# MDM20 N-terminal acetyltransferase B complex subunit MDM20 in Saccharomyces cerevisiae [Q12387]

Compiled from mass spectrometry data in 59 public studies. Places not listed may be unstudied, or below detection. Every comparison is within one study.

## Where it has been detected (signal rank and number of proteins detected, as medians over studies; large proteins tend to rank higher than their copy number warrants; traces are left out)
• cultured cells  rank 1300 of 3500 (54 studies, middle half 1100 to 1600)

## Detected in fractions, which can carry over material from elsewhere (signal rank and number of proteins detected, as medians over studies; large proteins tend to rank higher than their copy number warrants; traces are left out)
• cultured cells, crude membranes  rank 220 of 3500 (1 study)
• cultured cells, vacuoles  rank 260 of 1200 (3 studies, 260 to 530)
• cultured cells, 78,000 g pellet  rank 450 of 2800 (1 study)
• cultured cells, carbonate-washed membranes  rank 560 of 2900 (1 study)
• cultured cells, 6,000 g pellet  rank 710 of 4000 (1 study)
• cultured cells, 12,000 g pellet  rank 820 of 3600 (1 study)
• cultured cells, 24,000 g pellet  rank 810 of 3400 (1 study)
• cultured cells, chromatin  rank 910 of 4300 (2 studies, 700 to 1100)
• cultured cells, 3,000 g pellet  rank 1000 of 3900 (1 study)
• cultured cells, insoluble fraction  rank 940 of 3300 (1 study)

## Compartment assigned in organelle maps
• cytosol  yeast cells

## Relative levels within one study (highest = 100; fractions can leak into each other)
• fractions of cultured cells: crude membranes 100, whole 56, carbonate-washed membranes 51, ER membranes, Rtn1 immunoisolation 37
• fractions of cultured cells: 6,000 g pellet 100, 78,000 g pellet 91, 3,000 g pellet 72, 12,000 g pellet 58, down to cytosol 24

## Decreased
• 42 °C for 30 min vs 25 °C — Saccharomyces cerevisiae cultures (total lysate) — 1.9-fold (n=3)
• nocodazole mitotic arrest (90 min) vs early S-phase (30 min) after release from G1 — W303 Saccharomyces cerevisiae cells synchronized in G1 with alpha factor and released — 1.3-fold (n=3)

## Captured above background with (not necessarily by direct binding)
• Tom6 wild-type trap-peptide pull-down vs cysteine-blocked control beads — pull-downs with peptide-coupled SulfoLink beads from cytosolic fractions of Saccharomyces cerevisiae grown on glycerol medium — quantified only in Tom6 wt peptide (n=3)
• Tom6 Pfa trap-peptide pull-down vs cysteine-blocked control beads — pull-downs with peptide-coupled SulfoLink beads from cytosolic fractions of Saccharomyces cerevisiae grown on glycerol medium — quantified only in Tom6 Pfa peptide (n=3)

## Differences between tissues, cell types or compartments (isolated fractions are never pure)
• Elo3-isolated ER membranes vs whole cell lysate — Saccharomyces cerevisiae cells expressing Elo3 bait grown in SCD complete medium — 1.8-fold lower (n=3)
• Rtn1-isolated ER membranes vs whole cell lysate — Saccharomyces cerevisiae cells expressing Rtn1 bait grown in SCD complete medium — 1.9-fold lower (n=3)